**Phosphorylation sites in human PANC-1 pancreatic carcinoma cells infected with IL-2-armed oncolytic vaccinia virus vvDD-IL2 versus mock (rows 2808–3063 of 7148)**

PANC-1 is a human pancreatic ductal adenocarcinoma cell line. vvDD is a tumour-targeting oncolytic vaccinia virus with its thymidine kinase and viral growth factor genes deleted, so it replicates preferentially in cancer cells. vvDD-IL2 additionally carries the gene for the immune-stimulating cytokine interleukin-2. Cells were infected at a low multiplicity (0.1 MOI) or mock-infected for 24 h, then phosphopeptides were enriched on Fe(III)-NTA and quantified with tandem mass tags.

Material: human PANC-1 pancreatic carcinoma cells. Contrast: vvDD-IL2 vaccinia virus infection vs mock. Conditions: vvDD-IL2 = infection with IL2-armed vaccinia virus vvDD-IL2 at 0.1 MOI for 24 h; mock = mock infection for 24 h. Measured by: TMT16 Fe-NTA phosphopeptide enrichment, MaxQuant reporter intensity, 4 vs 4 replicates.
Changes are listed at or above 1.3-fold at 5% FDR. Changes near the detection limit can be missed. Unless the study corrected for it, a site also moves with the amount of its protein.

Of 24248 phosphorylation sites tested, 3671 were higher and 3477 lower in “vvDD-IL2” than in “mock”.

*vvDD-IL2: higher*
AHNAK2 S5175 (Protein AHNAK2) [Q8IVF2]: 1.9×; TOR1AIP2 S72 (Torsin-1A-interacting protein 2) [Q8NFQ8]: 1.9×; RBM14 S651 (RNA-binding protein 14) [Q96PK6]: 1.9×; AKAP12 S569 (A-kinase anchor protein 12) [Q02952]: 1.9×; SAFB S794 (Scaffold attachment factor B1) [Q15424]: 1.9×; SRGAP1 S497 (SLIT-ROBO Rho GTPase-activating protein 1) [Q7Z6B7]: 1.9×; C6orf47 S90 (Uncharacterized protein C6orf47) [O95873]: 1.9×; SQSTM1 S284 (Sequestosome-1) [Q13501]: 1.9×; FUBP1 S99 (Far upstream element-binding protein 1) [Q96AE4]: 1.9×; CHLSN S42 (Protein cholesin) [Q9BRJ6]: 1.9×; COMMD3-BMI1 S459 (Polycomb complex protein BMI-1) [R4GMX3]: 1.9×; HNRNPA0 S280 (Heterogeneous nuclear ribonucleoprotein A0) [Q13151]: 1.9×; PNN S66 (Pinin) [Q9H307]: 1.9×; ACIN1 S240 (Apoptotic chromatin condensation inducer in the nucleus) [Q9UKV3]: 1.9×; HNRNPA2B1 S341 (Heterogeneous nuclear ribonucleoproteins A2/B1) [P22626]: 1.9×; EZR S535 (Ezrin) [P15311]: 1.9×; MAP2K4 S257 (Dual specificity mitogen-activated protein kinase kinase 4) [P45985]: 1.9×; NF1 S465 (Neurofibromin) [P21359]: 1.9×; SRRM2 S1227 (Serine/arginine repetitive matrix protein 2) [Q9UQ35]: 1.9×; ZNF622 S395 (Cytoplasmic 60S subunit biogenesis factor ZNF622) [Q969S3]: 1.9×; PITPNB S262 (Phosphatidylinositol transfer protein beta isoform) [P48739]: 1.9×; THRAP3 S444 (Thyroid hormone receptor-associated protein 3) [Q9Y2W1]: 1.9×; RRM1 S780 (Ribonucleoside-diphosphate reductase large subunit) [P23921]: 1.9×; VIM Y61 (Vimentin) [P08670]: 1.9×; U2SURP S989 (U2 snRNP-associated SURP motif-containing protein) [O15042]: 1.9×; HNRNPDL S300 (Heterogeneous nuclear ribonucleoprotein D-like) [O14979]: 1.9×; NHP2 S19 (H/ACA ribonucleoprotein complex subunit 2) [Q9NX24]: 1.8×; RBM33 S295 (RNA-binding protein 33) [Q96EV2]: 1.8×.
CHD7 S2533 (Chromodomain-helicase-DNA-binding protein 7) [Q9P2D1]: 1.8×; MPHOSPH8 T410 (M-phase phosphoprotein 8) [Q99549]: 1.8×; SPATS2L S180 (SPATS2-like protein) [Q9NUQ6]: 1.8×; ZNF644 S1312 (Zinc finger protein 644) [Q9H582]: 1.8×; NEDD4L S137 (E3 ubiquitin-protein ligase NEDD4-like) [Q96PU5]: 1.8×; USP39 S24 (U4/U6.U5 tri-snRNP-associated protein 2) [Q53GS9]: 1.8×; ZFC3H1 S352 (Zinc finger C3H1 domain-containing protein) [O60293]: 1.8×; RBM14 S612 (RNA-binding protein 14) [Q96PK6]: 1.8×; USH2A S1497 (Usherin) [O75445]: 1.8×; SRRM2 S510 (Serine/arginine repetitive matrix protein 2) [Q9UQ35]: 1.8×; DOCK6 S1308 (Dedicator of cytokinesis protein 6) [Q96HP0]: 1.8×; ZC3H11A S761 (Zinc finger CCCH domain-containing protein 11A) [O75152]: 1.8×; NES S746 (Nestin) [P48681]: 1.8×; USP42 S1013 (Ubiquitin carboxyl-terminal hydrolase 42) [Q9H9J4]: 1.8×; NUP35 S314 (Nucleoporin NUP35) [Q8NFH5]: 1.8×; MAPK8 T183 and/or Y185 (Mitogen-activated protein kinase 8) [P45983]: 1.8×; HDGF S103 (Hepatoma-derived growth factor) [P51858]: 1.8×; HNRNPC S171 (Heterogeneous nuclear ribonucleoproteins C1/C2) [P07910]: 1.8×; MDC1 S874 (Mediator of DNA damage checkpoint protein 1) [Q14676]: 1.8×; OPG164 S216 (Protein OPG164) [P68619] from Vaccinia virus: 1.8×; PNN S694 (Pinin) [Q9H307]: 1.8×; PCNP S39 (PEST proteolytic signal-containing nuclear protein) [Q8WW12]: 1.8×; FNDC3B S230 (Fibronectin type III domain-containing protein 3B) [Q53EP0]: 1.8×; RANBP2 S1869 (E3 SUMO-protein ligase RanBP2) [P49792]: 1.8×; POLR1D S12 (DNA-directed RNA polymerases I and III subunit RPAC2) [P0DPB6]: 1.8×; RIF1 T1518 (Telomere-associated protein RIF1) [Q5UIP0]: 1.8×; DAP S49 (Death-associated protein 1) [P51397]: 1.8×; RLF S996 (Zinc finger protein Rlf) [Q13129]: 1.8×.
LEMD3 S291 (Inner nuclear membrane protein Man1) [Q9Y2U8]: 1.8×; MPG S252 (DNA-3-methyladenine glycosylase) [P29372]: 1.8×; COPS5 S4 (COP9 signalosome complex subunit 5) [Q92905]: 1.8×; CYBA T191 (Cytochrome b-245 light chain) [P13498]: 1.8×; LSM14A S178 (Protein LSM14 homolog A) [Q8ND56]: 1.8×; AKAP12 T1264 (A-kinase anchor protein 12) [Q02952]: 1.8×; CLTA S206 (Clathrin light chain A) [P09496]: 1.8×; XPR1 S668 (Solute carrier family 53 member 1) [Q9UBH6]: 1.8×; VACWR148 T479 (A-type inclusion protein A25) [P24759] from Vaccinia virus: 1.8×; ZC3H14 S343 (Zinc finger CCCH domain-containing protein 14) [Q6PJT7]: 1.8×; BRD9 S482 (Bromodomain-containing protein 9) [Q9H8M2]: 1.8×; RNASEH2A S277 (Ribonuclease H2 subunit A) [O75792]: 1.8×; MCM9 S1109 (DNA helicase MCM9) [Q9NXL9]: 1.8×; MAP1B T908 (Microtubule-associated protein 1B) [P46821]: 1.8×; EPRS1 S813 (Bifunctional glutamate/proline--tRNA ligase) [P07814]: 1.8×; ZC3H13 S407 (Zinc finger CCCH domain-containing protein 13) [Q5T200]: 1.8×; PIN4 S21 (Peptidyl-prolyl cis-trans isomerase NIMA-interacting 4) [Q9Y237]: 1.8×; EPS8L2 S2 (Epidermal growth factor receptor kinase substrate 8-like protein 2) [Q9H6S3]: 1.8×; MAGI1 S1490 (Membrane-associated guanylate kinase, WW and PDZ domain-containing protein 1) [Q96QZ7]: 1.8×; SRRM2 S1866 (Serine/arginine repetitive matrix protein 2) [Q9UQ35]: 1.8×; GPKOW S35 (G-patch domain and KOW motifs-containing protein) [Q92917]: 1.8×; DFFA S257 (DNA fragmentation factor subunit alpha) [O00273]: 1.8×; SRPRA S177 (Signal recognition particle receptor subunit alpha) [P08240]: 1.8×; PCNX1 S111 (Pecanex-like protein 1) [Q96RV3]: 1.8×; KTN1 S174 (Kinectin) [Q86UP2]: 1.8×; ETFA S190 (Electron transfer flavoprotein subunit alpha, mitochondrial) [P13804]: 1.8×; REEP3 S187 (Receptor expression-enhancing protein 3) [Q6NUK4]: 1.8×; THRAP3 S544 (Thyroid hormone receptor-associated protein 3) [Q9Y2W1]: 1.8×.
ILF3 S190 (Interleukin enhancer-binding factor 3) [Q12906]: 1.8×; SPATS2 S124 (Spermatogenesis-associated serine-rich protein 2) [Q86XZ4]: 1.8×; SMARCC1 S395 (SWI/SNF complex subunit SMARCC1) [Q92922]: 1.8×; FMNL2 T480 (Formin-like protein 2) [Q96PY5]: 1.8×; ACBD3 S344 (Golgi resident protein GCP60) [Q9H3P7]: 1.8×; OPG129 S37 (Major core protein OPG129) [P06440] from Vaccinia virus: 1.8×; U2SURP S985 (U2 snRNP-associated SURP motif-containing protein) [O15042]: 1.8×; RTN4 S7 (Reticulon-4) [Q9NQC3]: 1.8×; LIN9 S309 (Protein lin-9 homolog) [Q5TKA1]: 1.8×; HNRNPM S481 (Heterogeneous nuclear ribonucleoprotein M) [P52272]: 1.8×; LIMA1 S741 (LIM domain and actin-binding protein 1) [Q9UHB6]: 1.8×; APTX S158 (Aprataxin) [Q7Z2E3]: 1.8×; PPL S1657 (Periplakin) [O60437]: 1.8×; GSPT1 S62 (Eukaryotic peptide chain release factor GTP-binding subunit ERF3A) [P15170]: 1.8×; DIP2B S90 (Disco-interacting protein 2 homolog B) [Q9P265]: 1.8×; VAPB T144 (Vesicle-associated membrane protein-associated protein B/C) [O95292]: 1.8×; PKD2 S76 (Polycystin-2) [Q13563]: 1.8×; TCF7L2 S35 (Transcription factor 7-like 2) [Q9NQB0]: 1.8×; NBN S630 (Nibrin) [O60934]: 1.8×; SAFB2 S613 (Scaffold attachment factor B2) [Q14151]: 1.8×; ZNRD2 S12 (Protein ZNRD2) [O60232]: 1.8×; BOD1L1 S800 (Biorientation of chromosomes in cell division protein 1-like 1) [Q8NFC6]: 1.8×; HSPB1 S176 (Heat shock protein beta-1) [P04792]: 1.8×; ZNF326 S121 (DBIRD complex subunit ZNF326) [Q5BKZ1]: 1.8×; EIF5B S171 (Eukaryotic translation initiation factor 5B) [O60841]: 1.8×; CD2AP S234 (CD2-associated protein) [Q9Y5K6]: 1.8×; RANBP2 S2568 (E3 SUMO-protein ligase RanBP2) [P49792]: 1.8×; SRP19 S135 (Signal recognition particle 19 kDa protein) [P09132]: 1.8×.
KRT18 T422 (Keratin, type I cytoskeletal 18) [P05783]: 1.8×; PAWR S108 (PRKC apoptosis WT1 regulator protein) [Q96IZ0]: 1.8×; AKAP1 S592 (A-kinase anchor protein 1, mitochondrial) [Q92667]: 1.8×; MLLT4 S216 (Afadin) [J3KN01]: 1.8×; AHNAK S1042 (Neuroblast differentiation-associated protein AHNAK) [Q09666]: 1.8×; ACIN1 S983 (Apoptotic chromatin condensation inducer in the nucleus) [Q9UKV3]: 1.8×; TOP2B S1441 (DNA topoisomerase 2-beta) [Q02880]: 1.8×; INF2 S1136 (Inverted formin-2) [Q27J81]: 1.8×; HDGF T184 (Hepatoma-derived growth factor) [P51858]: 1.8×; HMGA1 S49 (High mobility group protein HMG-I/HMG-Y) [P17096]: 1.8×; MDC1 S955 (Mediator of DNA damage checkpoint protein 1) [Q14676]: 1.8×; EFL1 S948 (Elongation factor-like GTPase 1) [Q7Z2Z2]: 1.8×; RPS20 T6 (Small ribosomal subunit protein uS10) [P60866]: 1.8×; HPS5 S712 (BLOC-2 complex member HPS5) [Q9UPZ3]: 1.8×; LNPEP S91 (Leucyl-cystinyl aminopeptidase) [Q9UIQ6]: 1.8×; PDS5B Y1187 (Sister chromatid cohesion protein PDS5 homolog B) [Q9NTI5]: 1.8×.

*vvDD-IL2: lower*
ZNF318 T842 (Zinc finger protein 318) [Q5VUA4]: 1.6×; NSD2 T422 (Histone-lysine N-methyltransferase NSD2) [O96028]: 1.6×; E2F8 T58 (Transcription factor E2F8) [A0AVK6]: 1.6×; ANKRD11 S153 (Ankyrin repeat domain-containing protein 11) [Q6UB99]: 1.6×; LARP4B S451 (La-related protein 4B) [Q92615]: 1.6×; SLC16A3 S436 (Monocarboxylate transporter 4) [O15427]: 1.6×; BARD1 S410 (BRCA1-associated RING domain protein 1) [Q99728]: 1.6×; NKAP T177 (NF-kappa-B-activating protein) [Q8N5F7]: 1.6×; JMJD1C S2007 (Probable JmjC domain-containing histone demethylation protein 2C) [Q15652]: 1.6×; TNRC18 S2543 (Trinucleotide repeat-containing gene 18 protein) [O15417]: 1.6×; HSPA4 S76 (Heat shock 70 kDa protein 4) [P34932]: 1.6×; USP54 S671 (Ubiquitin carboxyl-terminal hydrolase 54) [Q70EL1]: 1.6×; TNRC18 S1878 (Trinucleotide repeat-containing gene 18 protein) [O15417]: 1.6×; MERTK S543 (Receptor protein-tyrosine kinase) [Q12866]: 1.6×; CABLES1 S290 (CDK5 and ABL1 enzyme substrate 1) [Q8TDN4]: 1.6×; TET3 S801 (Methylcytosine dioxygenase TET3) [O43151]: 1.6×; GTSE1 T532 (G2 and S phase-expressed protein 1) [Q9NYZ3]: 1.6×; CHAF1B T485 (Chromatin assembly factor 1 subunit B) [Q13112]: 1.6×; MKI67 T1841 (Proliferation marker protein Ki-67) [P46013]: 1.6×; CCDC137 S233 (Coiled-coil domain-containing protein 137) [Q6PK04]: 1.6×.
KMT2A S197 (Histone-lysine N-methyltransferase 2A) [Q03164]: 1.6×; SCRIB S1486 (Protein scribble homolog) [A0A0G2JPP5]: 1.6×; ANKRD17 S1457 (Ankyrin repeat domain-containing protein 17) [O75179]: 1.6×; TMF1 S933 (TATA element modulatory factor) [P82094]: 1.6×; BAHCC1 S1717 (BAH and coiled-coil domain-containing protein 1) [Q9P281]: 1.6×; H1-5 S105 (Histone H1.5) [P16401]: 1.6×; EIF2B4 S130 (Translation initiation factor eIF-2B subunit delta) [Q9UI10]: 1.6×; AKAP12 S514 (A-kinase anchor protein 12) [Q02952]: 1.6×; OPG109 Y174 (RNA polymerase-associated transcription-specificity factor RAP94) [P68438] from Vaccinia virus: 1.6×; MGA S607 (MAX gene-associated protein) [Q8IWI9]: 1.6×; EML4 S200 (Echinoderm microtubule-associated protein-like 4) [Q9HC35]: 1.6×; NAV1 S579 (Neuron navigator 1) [Q8NEY1]: 1.6×; KDM5A T1415 (Lysine-specific demethylase 5A) [P29375]: 1.6×; NCOA4 S302 (Nuclear receptor coactivator 4) [Q13772]: 1.6×; GLYR1 S148 (Cytokine-like nuclear factor N-PAC) [Q49A26]: 1.6×; JCAD S770 (Junctional cadherin 5-associated protein) [Q9P266]: 1.6×; EFNB1 S281 (Ephrin-B1) [P98172]: 1.6×; RNF214 S47 (RING finger protein 214) [Q8ND24]: 1.6×; ITPRID2 S593 (Protein ITPRID2) [P28290]: 1.6×; PAK2 T134 (Serine/threonine-protein kinase PAK 2) [Q13177]: 1.6×.
TPR T1677 (Nucleoprotein TPR) [P12270]: 1.6×; BRPF1 T145 (Peregrin) [P55201]: 1.6×; TMF1 T364 (TATA element modulatory factor) [P82094]: 1.6×; FAM76B T215 (Protein FAM76B) [Q5HYJ3]: 1.6×; INCENP T478 (Inner centromere protein) [Q9NQS7]: 1.6×; TOP2B S1236 (DNA topoisomerase 2-beta) [Q02880]: 1.6×; MAST2 S1032 (Microtubule-associated serine/threonine-protein kinase 2) [Q6P0Q8]: 1.6×; AHNAK2 S846 (Protein AHNAK2) [Q8IVF2]: 1.6×; TBC1D10B S657 (TBC1 domain family member 10B) [Q4KMP7]: 1.6×; ILF3 T592 (Interleukin enhancer-binding factor 3) [Q12906]: 1.6×; MAP4 T585 (Microtubule-associated protein) [P27816]: 1.6×; RSRP1 S274 (Arginine/serine-rich protein 1) [Q9BUV0]: 1.6×; CABLES1 S311 (CDK5 and ABL1 enzyme substrate 1) [Q8TDN4]: 1.6×; ASH1L S918 (Histone-lysine N-methyltransferase ASH1L) [Q9NR48]: 1.6×; TBC1D10B S661 (TBC1 domain family member 10B) [Q4KMP7]: 1.6×; DVL2 S618 (Segment polarity protein dishevelled homolog DVL-2) [O14641]: 1.6×; MAP7D1 S517 (MAP7 domain-containing protein 1) [Q3KQU3]: 1.6×; KIF23 T913 (Kinesin-like protein KIF23) [Q02241]: 1.6×; MYO9B S1382 (Unconventional myosin-IXb) [Q13459]: 1.6×; KCNQ1 S407 (Potassium voltage-gated channel subfamily KQT member 1) [P51787]: 1.6×.
CDR2L T154 (Cerebellar degeneration-related protein 2-like) [Q86X02]: 1.6×; SRRM2 S420 (Serine/arginine repetitive matrix protein 2) [Q9UQ35]: 1.6×; TBCK S890 (TBC domain-containing protein kinase-like protein) [Q8TEA7]: 1.6×; CWC15 S37 (Spliceosome-associated protein CWC15 homolog) [Q9P013]: 1.6×; CTDP1 S456 (RNA polymerase II subunit A C-terminal domain phosphatase) [Q9Y5B0]: 1.6×; ZNF609 T746 (Zinc finger protein 609) [O15014]: 1.6×; PHACTR4 T226 (Phosphatase and actin regulator 4) [Q8IZ21]: 1.6×; DVL2 S616 (Segment polarity protein dishevelled homolog DVL-2) [O14641]: 1.6×; KSR1 S334 (Kinase suppressor of Ras 1) [Q8IVT5]: 1.6×; BMS1 S524 and/or S525 (Ribosome biogenesis protein BMS1 homolog) [Q14692]: 1.6×; LUZP1 T679 (Leucine zipper protein 1) [Q86V48]: 1.6×; JPT1 S14 (Jupiter microtubule associated homolog 1) [Q9UK76]: 1.6×; HDGF T200 (Hepatoma-derived growth factor) [P51858]: 1.6×; ARHGEF18 S1299 (Rho guanine nucleotide exchange factor 18) [Q6ZSZ5]: 1.6×; MTFR2 S119 (Mitochondrial fission regulator 2) [Q6P444]: 1.6×; SPATS2L S195 (SPATS2-like protein) [Q9NUQ6]: 1.6×; PTPRJ S1011 (Receptor-type tyrosine-protein phosphatase eta) [Q12913]: 1.6×; CLASP1 S600 (CLIP-associating protein 1) [Q7Z460]: 1.6×; RPL18A S123 (Large ribosomal subunit protein eL20) [Q02543]: 1.6×; RAB11FIP5 S176 (Rab11 family-interacting protein 5) [Q9BXF6]: 1.6×.
TTC28 S2398 (Tetratricopeptide repeat protein 28) [Q96AY4]: 1.6×; EDC3 S140 (Enhancer of mRNA-decapping protein 3) [Q96F86]: 1.6×; USPL1 S909 (SUMO-specific isopeptidase USPL1) [Q5W0Q7]: 1.6×; MIS18BP1 S914 (Mis18-binding protein 1) [Q6P0N0]: 1.6×; PSME2 S10 (Proteasome activator complex subunit 2) [Q9UL46]: 1.6×; GTPBP1 S580 (GTP-binding protein 1) [O00178]: 1.6×; FIP1L1 T494 (Pre-mRNA 3'-end-processing factor FIP1) [Q6UN15]: 1.6×; MYBBP1A S1163 (Myb-binding protein 1A) [Q9BQG0]: 1.6×; BAIAP2 S366 (BAR/IMD domain-containing adapter protein 2) [Q9UQB8]: 1.6×; CAMSAP2 T426 (Calmodulin-regulated spectrin-associated protein 2) [Q08AD1]: 1.6×; UBTF S449 (Nucleolar transcription factor 1) [P17480]: 1.6×; RSF1 S874 (Remodeling and spacing factor 1) [Q96T23]: 1.6×; CASK S313 (Peripheral plasma membrane protein CASK) [O14936]: 1.6×; MAP3K4 S431 (Mitogen-activated protein kinase kinase kinase 4) [Q9Y6R4]: 1.6×; PEAR1 S1029 (Platelet endothelial aggregation receptor 1) [Q5VY43]: 1.6×; REXO4 S15 (RNA exonuclease 4) [Q9GZR2]: 1.6×; UBR4 T2724 (E3 ubiquitin-protein ligase UBR4) [Q5T4S7]: 1.6×; MKI67 S1207 (Proliferation marker protein Ki-67) [P46013]: 1.6×; ANO6 T160 (Anoctamin-6) [Q4KMQ2]: 1.6×; FAM120A T991 (Constitutive coactivator of PPAR-gamma-like protein 1) [Q9NZB2]: 1.6×.
RRBP1 T275 (Ribosome-binding protein 1) [Q9P2E9]: 1.6×; FASN S2198 (Fatty acid synthase) [P49327]: 1.6×; ZFYVE1 S6 (Zinc finger FYVE domain-containing protein 1) [Q9HBF4]: 1.6×; PCNP T139 (PEST proteolytic signal-containing nuclear protein) [Q8WW12]: 1.6×; TCEANC2 S14 (Transcription elongation factor A N-terminal and central domain-containing protein 2) [Q96MN5]: 1.6×; BCLAF1 S757 (Bcl-2-associated transcription factor 1) [Q9NYF8]: 1.6×; NCAPG S674 (Condensin complex subunit 3) [Q9BPX3]: 1.6×; BRSK2 S439 (Serine/threonine-protein kinase BRSK2) [Q8IWQ3]: 1.6×; ZNF451 S1027 (E3 SUMO-protein ligase ZNF451) [Q9Y4E5]: 1.6×; JCAD S185 (Junctional cadherin 5-associated protein) [Q9P266]: 1.6×; NOLC1 T610 (Nucleolar and coiled-body phosphoprotein 1) [Q14978]: 1.6×; CAV1 T46 (Caveolin) [Q03135]: 1.6×; CENPF T253 (Centromere protein F) [P49454]: 1.6×; ANKRD17 S1566 (Ankyrin repeat domain-containing protein 17) [O75179]: 1.6×; TJP1 T354 (Tight junction protein ZO-1) [Q07157]: 1.6×; CENPF S2922 (Centromere protein F) [P49454]: 1.6×; LRPPRC S54 (Leucine-rich PPR motif-containing protein, mitochondrial) [P42704]: 1.6×; ANKLE2 S512 (Ankyrin repeat and LEM domain-containing protein 2) [Q86XL3]: 1.6×; DVL1 S676 (Segment polarity protein dishevelled homolog DVL-1) [O14640]: 1.6×; RRP1B S513 (Ribosomal RNA processing protein 1 homolog B) [Q14684]: 1.6×.
RBM10 T174 (RNA-binding protein 10) [P98175-5]: 1.6×; CLSPN S1314 (Claspin) [Q9HAW4]: 1.6×; KMT2A S2726 (Histone-lysine N-methyltransferase 2A) [Q03164]: 1.6×; RPRD2 S1137 (Regulation of nuclear pre-mRNA domain-containing protein 2) [Q5VT52]: 1.6×; CDC5L T442 (Cell division cycle 5-like protein) [Q99459]: 1.6×; ANKS1A S647 (Ankyrin repeat and SAM domain-containing protein 1A) [Q92625]: 1.6×; LIG1 S911 and/or S913 (DNA ligase 1) [P18858]: 1.6×; KIF16B S575 (Kinesin-like protein KIF16B) [Q96L93]: 1.6×.